**RPS18 Small ribosomal subunit protein uS13 in Homo sapiens (entries 1 to 269 of 1349)**

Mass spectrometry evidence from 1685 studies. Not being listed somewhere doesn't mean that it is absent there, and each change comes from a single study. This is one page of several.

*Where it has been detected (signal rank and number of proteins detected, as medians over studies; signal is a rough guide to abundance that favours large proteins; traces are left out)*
  IMR-90 cells | #22 of 7500 (1 study)
  OV81.2 cells | #25 of 7200 (1 study)
  NCI-H660 cells | #32 of 9500 (1 study)
  HMy2.C1R cells | #29 of 7700 (1 study)
  PSN1 cells | #40 of 8900 (1 study)
  pluripotent stem cells | #32 of 5600 (1 study)
  trophectoderm-like cells | #42 of 8600 (1 study)
  H1299 cells | #39 of 7300 (3 studies, 24 to 63)
  HEK293 Flp-In cells | #42 of 8400 (1 study)
  kidney endothelial cells | #43 of 8500 (1 study)
  VL-17A cells | #37 of 6100 (1 study)
  ChiPS4 cells | #30 of 3900 (1 study)
  brain endothelial cells | #46 of 8500 (1 study)
  HEK293A cells | #33 of 4400 (1 study)
  glioma stem cells | #42 of 7000 (3 studies, 34 to 120)
  ES-2 cells | #38 of 4800 (1 study)
  EGI-1 cells | #42 of 5800 (1 study)
  lymphoma cell lines | #53 of 9100 (1 study)
  HMC3 cells | #52 of 8100 (2 studies, 38 to 66)
  colon cancer cells | #46 of 6100 (1 study)
  OV231 cells | #50 of 7200 (1 study)
  Flp-In 293 cells | #52 of 7700 (1 study)
  exocrine pancreas | #46 of 5800 (2 studies, 44 to 47)
  lung endothelial cells | #56 of 8500 (1 study)
  A375R cells | #47 of 5600 (1 study)
  KM12C cells | #53 of 6800 (1 study)
  olfactory neuroepithelial cells | #35 of 2900 (1 study)
  hESC-derived organoids | #55 of 7200 (1 study)
  MD55A3 cells | #57 of 7700 (1 study)
  JHOC-5 cells | #55 of 6900 (2 studies, 53 to 57)
  blood outgrowth endothelial cells | #63 of 8300 (1 study)
  MFM223 and MDA-MB-231 cells | #59 of 6900 (1 study)
  KM12SM cells | #59 of 6700 (1 study)
  liver endothelial cells | #68 of 8400 (1 study)
  HEL cells | #55 of 5500 (1 study)
  SK-MEL-147 cells | #67 of 8000 (1 study)
  BLM cells | #66 of 7700 (1 study)
  SK-MEL-239 cells | #52 of 4700 (1 study)
  NIH:OVCAR-3 cells | #54 of 4900 (1 study)
  MDA-MB-415 cells | #49 of 4000 (1 study)
  cholangiocytes | #67 of 7500 (1 study)
  IGROV1 cells | #56 of 5200 (1 study)
  CD4+ CAR-T cells | #56 of 5100 (1 study)
  cardiac endothelial cells | #72 of 8400 (1 study)
  rectal cancer | #52 of 4000 (1 study)
  H441 cells | #72 of 7600 (3 studies, 60 to 410)
  CD8+ CAR-T cells | #67 of 6400 (1 study)
  B-ALL cells | #36 of 1800 (1 study)
  iPSC-derived cardiomyocyte differentiation culture | #56 of 4400 (1 study)
  hematopoietic stem cells | #50 of 3500 (1 study)
  SCC-25 cells | #49 of 3300 (1 study)
  A431 cells | #68 of 6200 (4 studies, 65 to 110)
  SEM cells | #78 of 8100 (1 study)
  QBI-293 cells | #75 of 7000 (1 study)
  imBMEP-A cells | #54 of 3500 (1 study)
  CHME3 cells | #56 of 3800 (1 study)
  CaOV3 cells | #65 of 5000 (1 study)
  neural stem cells | #85 of 8400 (2 studies, 33 to 140)
  AC16 cells | #78 of 6500 (2 studies, 34 to 120)
  OPM-2 cells | #88 of 8100 (1 study)
  LP-1 cells | #89 of 8100 (1 study)
  iPSC-derived dopaminergic neurons | #93 of 8800 (1 study)
  pheochromocytoma cells | #60 of 3600 (1 study)
  OVSAHO cells | #71 of 5000 (1 study)
  cultured adipocytes | #78 of 6000 (1 study)
  LN-18 cells | #48 of 2300 (1 study)
  diffuse intrinsic pontine glioma cells | #52 of 2600 (1 study)
  T-REx-293 cells | #88 of 7100 (2 studies, 37 to 140)
  LX-2 cells | #91 of 7300 (2 studies)
  LPS141 cells | #88 of 6600 (1 study)
  MV4-11 cells | #86 of 6300 (6 studies, 32 to 200)
  mobilized peripheral blood CD34+ cells | #99 of 8300 (1 study)
  EA.hy926 cells | #97 of 7900 (2 studies, 83 to 110)
  pelvis bone marrow | #81 of 5500 (1 study)
  oral squamous cell carcinoma | #75 of 4600 (1 study)
  iPSC-derived midbrain progenitor cells | #93 of 6700 (1 study)
  iPSC-derived endothelial cells | #94 of 6700 (1 study)
  SK-MEL-2 cells | #93 of 6600 (1 study)
  KURAMOCHI cells | #84 of 5100 (1 study)
  lung adenocarcinoma cells | #90 of 5600 (3 studies, 63 to 92)
  leukemic stem/progenitor cells | #110 of 7800 (1 study)
  HSC-6 cells | #69 of 3200 (1 study)
  double-positive cells | #93 of 5800 (1 study)
  A375 cells | #92 of 5600 (16 studies, middle half 72 to 160)
  Flp-In T-REx 293 cells | #110 of 8300 (1 study)
  triple-negative breast cancer cells | #59 of 2300 (1 study)
  ventricular zone | #63 of 2600 (1 study)
  microglia | #110 of 7200 (1 study)
  HT-29 cells | #110 of 7100 (6 studies, 56 to 830)
  A2780 cells | #100 of 6100 (4 studies, 47 to 230)
  MEG-01 cells | #110 of 7300 (2 studies, 39 to 180)
  HCC1937 cells | #83 of 4100 (1 study)
  NCI-H2030 cells | #98 of 5600 (2 studies, 96 to 100)
  SK-HEP-1 cells | #79 of 3600 (1 study)
  DU145 cells | #100 of 6200 (2 studies, 53 to 160)
  neurons | #100 of 5800 (1 study)
  intermediate monocytes | #89 of 4100 (1 study)
  LS180 cells | #150 of 11000 (1 study)
  HD-MB03 cells | #92 of 4300 (2 studies, 86 to 99)
  HT-1080 cells | #100 of 5000 (5 studies, 49 to 160)
  neural progenitor cells | #120 of 6500 (4 studies, 55 to 230)
  HFF-1 cells | #99 of 4700 (4 studies, 85 to 190)
  skin tumor | #86 of 3500 (2 studies, 47 to 130)
  HCC827 cells | #98 of 4500 (2 studies, 35 to 160)
  LUHMES cells | #100 of 4700 (2 studies, 37 to 160)
  neuroepithelial stem cells | #84 of 3200 (1 study)
  H9 embryonic stem cells | #100 of 4600 (1 study)
  AGS cells | #110 of 5300 (3 studies, 110 to 210)
  MelJuSo cells | #110 of 5000 (2 studies, 93 to 120)
  BJ-5ta cells | #120 of 6400 (1 study)
  SW480 cells | #120 of 6500 (9 studies, middle half 67 to 130)
  SK-MEL-28 cells | #130 of 7000 (2 studies, 85 to 170)
  astrocytes | #96 of 4000 (3 studies, 53 to 380)
  SK-OV-3 cells | #89 of 3400 (6 studies, 55 to 1800)
  SaOS-2 cells | #110 of 5400 (2 studies, 100 to 120)
  BE(2)-C cells | #110 of 5400 (2 studies, 67 to 160)
  DAOY cells | #120 of 5900 (2 studies, 37 to 200)
  SW480 and SW620 cells | #94 of 3700 (1 study)
  HMEC-1 cells | #90 of 3300 (1 study)
  SK-N-BE(2)-C cells | #110 of 4700 (1 study)
  JSQ-3 cells | #89 of 3300 (1 study)
  SQ20B cells | #89 of 3200 (1 study)
  brain microvascular endothelial cells | #110 of 4900 (5 studies, 71 to 120)
  AML cells | #120 of 5800 (4 studies, 35 to 1100)
  pancreatic islets | #110 of 4700 (3 studies, 76 to 300)
  RD cells | #140 of 7700 (2 studies, 130 to 150)
  SK-N-BE(2) cells | #130 of 6600 (2 studies, 62 to 200)
  aortic endothelial cells | #130 of 6100 (2 studies, 51 to 200)
  WM239A cells | #140 of 7200 (1 study)
  liver sinusoidal endothelial cells | #130 of 6800 (1 study)
  THP-1 cells (Homo sapiens with Semliki Forest virus) | #110 of 4900 (1 study)
  myotubes | #81 of 2500 (3 studies, 78 to 220)
  cortical plate | #82 of 2600 (1 study)
  induced pluripotent stem cells | #140 of 7000 (20 studies, middle half 52 to 270)
  HAP1 cells | #140 of 7000 (12 studies, middle half 57 to 400)
  gingival fibroblasts (Homo sapiens with Human alphaherpesvirus 1) | #120 of 5200 (1 study)
  OE19 cells | #93 of 3200 (1 study)
  Burkitt lymphoma tumor | #110 of 4900 (1 study)
  SW620 cells | #120 of 5000 (6 studies, 45 to 220)
  Merkel cell carcinoma xenograft tumor (Homo sapiens with Mus musculus) | #170 of 11000 (1 study)
  pancreas | #98 of 3600 (6 studies, 74 to 180)
  SD-1 cells | #130 of 5700 (1 study)
  NCI-H23 cells | #120 of 5400 (2 studies, 82 to 170)
  OECM-1 cells | #140 of 6700 (1 study)
  Ishikawa cells | #120 of 5400 (2 studies, 71 to 180)
  exocrine pancreas parenchyma | #85 of 2500 (1 study)
  hepatic progenitor cells | #100 of 3400 (1 study)
  HUVEC | #140 of 6000 (7 studies, 61 to 670)
  HFF-1 cells (Homo sapiens with Monkeypox virus) | #98 of 3000 (1 study)
  A1847 cells | #120 of 4400 (1 study)
  tumor pericytes | #130 of 5600 (1 study)
  JeKo-1 cells | #130 of 5500 (1 study)
  hTERT RPE-1 cells | #150 of 7100 (3 studies, 150 to 370)
  intervertebral disc (Homo sapiens with Mycobacterium tuberculosis) | #68 of 1400 (1 study)
  telencephalic organoids | #140 of 5900 (1 study)
  KM12 cells | #140 of 5500 (2 studies, 40 to 240)
  melanoma tumor | #99 of 2700 (1 study)
  stratum corneum | #110 of 3500 (1 study)
  HEK293 cells | #140 of 5500 (52 studies, middle half 82 to 210)
  OVCAR-8 cells | #150 of 6000 (3 studies, 56 to 1100)
  MUTZ-3 cells | #120 of 4200 (1 study)
  iPSC-derived astrocytes | #160 of 6800 (4 studies, 55 to 730)
  OCI-AML2 cells | #140 of 5200 (2 studies, 55 to 230)
  umbilical vein endothelial cells | #120 of 4100 (6 studies, 79 to 240)
  H4 cells | #140 of 5100 (1 study)
  1321N1 cells | #200 of 11000 (1 study)
  22Rv1 cells | #140 of 5100 (9 studies, middle half 100 to 180)
  LS174T cells | #140 of 4700 (2 studies, 89 to 180)
  Ramos cells | #130 of 4500 (5 studies, 54 to 210)
  teratoma | #120 of 3400 (1 study)
  pelvis | #150 of 5400 (1 study)
  colorectal adenoma | #140 of 5200 (2 studies, 130 to 160)
  Jurkat cells | #140 of 5000 (20 studies, middle half 91 to 220)
  143B cells | #140 of 4500 (1 study)
  U-87 MG cells | #140 of 5200 (4 studies, 23 to 170)
  H1688 cells | #94 of 2200 (1 study)
  K562 cells | #160 of 5900 (23 studies, middle half 64 to 410)
  PEO1 cells | #160 of 6300 (1 study)
  ACH-3P cells | #100 of 2600 (1 study)
  SNU-387 cells | #160 of 6300 (2 studies, 51 to 270)
  Huh7 cells | #170 of 6500 (14 studies, middle half 130 to 230)
  OCI cells | #110 of 2900 (1 study)
  iPSC-derived podocytes | #120 of 3400 (1 study)
  D283 Med cells | #200 of 9600 (1 study)
  cultured cancer cells | #190 of 8300 (1 study)
  OVCAR-3 cells | #180 of 7300 (3 studies, 80 to 200)
  T24 cells | #140 of 4400 (4 studies, 66 to 740)
  anterior lens capsule | #160 of 5500 (1 study)
  MOLM-13 cells | #160 of 5800 (3 studies, 91 to 200)
  RKO cells | #150 of 5200 (9 studies, middle half 140 to 260)
  SKOV3-IP1 cells | #170 of 6300 (1 study)
  duodenum | #78 of 1300 (2 studies, 63 to 92)
  stem cell-derived islets | #150 of 4700 (1 study)
  dermal fibroblasts | #160 of 5300 (10 studies, middle half 140 to 290)
  skull bone marrow | #140 of 4300 (1 study)
  PC-3 cells | #170 of 5800 (10 studies, middle half 130 to 200)
  HepG2 cells | #160 of 5700 (22 studies, middle half 86 to 200)
  HEK293T cells | #150 of 4900 (49 studies, middle half 87 to 300)
  induced neurons | #170 of 5900 (5 studies, 61 to 2900)
  vertebra bone marrow | #160 of 5400 (1 study)
  cardiac microtissue | #130 of 3300 (1 study)
  iPSC-derived midbrain dopaminergic neurons | #180 of 6800 (2 studies, 140 to 230)
  H226 cells | #120 of 3100 (1 study)
  H4 neuroglioma cells | #130 of 3500 (1 study)
  THP-1 cells | #150 of 4400 (19 studies, middle half 97 to 270)
  skin organoid epidermis | #190 of 7100 (1 study)
  Purkinje cells | #130 of 3400 (1 study)
  TIG-3 cells | #180 of 6700 (1 study)
  MOLT-16 cells | #130 of 3400 (1 study)
  HPNE cells | #120 of 2600 (2 studies, 98 to 130)
  OE33 cells | #150 of 4600 (2 studies, 140 to 170)
  thyroid gland | #140 of 4000 (3 studies, 97 to 620)
  SH-SY5Y cells | #190 of 7100 (16 studies, middle half 140 to 350)
  iPSC-derived astrocytes (Homo sapiens with JC polyomavirus) | #200 of 7600 (1 study)
  A549-ACE2 cells (Homo sapiens with Severe acute respiratory syndrome-related coronavirus) | #170 of 5700 (1 study)
  T cells | #140 of 3700 (7 studies, 31 to 240)
  VCaP cells | #180 of 6300 (2 studies, 150 to 210)
  SCC61 cells | #130 of 3300 (1 study)
  iPSC-derived myoblasts | #170 of 5700 (1 study)
  NCI-H292 cells | #100 of 2000 (1 study)
  HFF-1 cells (Homo sapiens with Human betaherpesvirus 5) | #160 of 5100 (1 study)
  mesenchymal stem cells | #160 of 4800 (4 studies, 62 to 730)
  HUVEC-CS cells | #180 of 5900 (1 study)
  A549-ACE2 cells | #170 of 5700 (3 studies, 140 to 390)
  vertebra | #180 of 5700 (1 study)
  patient-derived glioblastoma cells | #150 of 4100 (1 study)
  MM6 cells | #180 of 5900 (1 study)
  MCF10A cells | #140 of 3400 (11 studies, middle half 120 to 210)
  IMR-32 cells | #130 of 3200 (1 study)
  PNT1A cells | #170 of 5300 (1 study)
  LNCaP AI cells | #200 of 6700 (1 study)
  SUP-T1 cells | #120 of 2700 (2 studies, 120 to 130)
  iPSC-derived neurons | #200 of 6800 (6 studies, 51 to 900)
  CD4+ T cells | #170 of 5200 (4 studies, 37 to 340)
  activated CD4+ T cells | #140 of 3400 (1 study)
  SW1463 cells | #220 of 8600 (1 study)
  AML blasts | #190 of 5800 (2 studies, 90 to 280)
  A549-ACE2 cells (Homo sapiens with Severe acute respiratory syndrome coronavirus 2) | #180 of 5700 (3 studies, 140 to 420)
  iPSC-derived cardiac cells | #200 of 6800 (1 study)
  bronchial epithelial cells (Homo sapiens with Severe acute respiratory syndrome coronavirus 2) | #180 of 5400 (1 study)
  endothelial colony forming cells | #230 of 8300 (1 study)
  A549 cells | #200 of 6200 (30 studies, middle half 120 to 260)
  SUM159PT cells | #190 of 5600 (6 studies, 65 to 880)
  SK-N-BE(2) cells (Homo sapiens with Human alphaherpesvirus 3) | #190 of 5600 (1 study)
  HCT116 cells | #180 of 5100 (34 studies, middle half 140 to 300)
  U251 cells | #180 of 5400 (3 studies, 75 to 300)
  T47D cells | #160 of 4300 (8 studies, middle half 120 to 460)
  NT2-D1 cells | #180 of 4800 (1 study)
  melanoma | #220 of 7300 (3 studies, 120 to 300)
  OCI-AML3 cells | #170 of 4300 (3 studies, 48 to 250)
  bronchial epithelial cells (Homo sapiens with Severe acute respiratory syndrome-related coronavirus) | #190 of 5400 (1 study)
  NCI-H1650 cells | #150 of 3300 (1 study)
  bone marrow reticulocytes | #110 of 1700 (1 study)
  CCRF-CEM cells | #160 of 3600 (1 study)
  NCI-H1975 cells | #190 of 5500 (2 studies, 75 to 310)
  pancreatic cancer cells | #200 of 6300 (3 studies, 170 to 380)
  HEL92.1.7 cells | #200 of 5800 (1 study)
  MM.1S cells | #200 of 5600 (8 studies, middle half 100 to 300)
  ReN-derived astrocytes | #130 of 2300 (1 study)
  breast tumor | #150 of 3200 (9 studies, middle half 120 to 190)
  HCT-15 cells | #200 of 5900 (2 studies, 49 to 360)
  DLD-1 cells | #160 of 3800 (9 studies, middle half 130 to 170)
  bone marrow leukemic blasts | #120 of 2200 (1 study)
  CD34+ hematopoietic stem/progenitor cells | #220 of 7000 (1 study)
  induced regulatory T cells | #160 of 3500 (1 study)
  ERα-CALUX cells | #180 of 4700 (1 study)
  PANC-1 cells | #170 of 3800 (10 studies, middle half 150 to 230)
  peripheral blood AML blasts | #200 of 5500 (1 study)
  medulloblastoma tumor | #250 of 8300 (1 study)